**rplE Large ribosomal subunit protein uL5 in Clostridioides difficile**

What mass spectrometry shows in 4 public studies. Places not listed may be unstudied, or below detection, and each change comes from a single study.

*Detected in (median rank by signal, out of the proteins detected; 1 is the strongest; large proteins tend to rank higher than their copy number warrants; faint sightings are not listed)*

* cultured cells (Clostridioides difficile with Agathobacter rectalis)	#16 of 1700 (1 study)
* cultured cells	#16 of 1600 (3 studies, 12 to 19)
* spores	#280 of 1100 (1 study)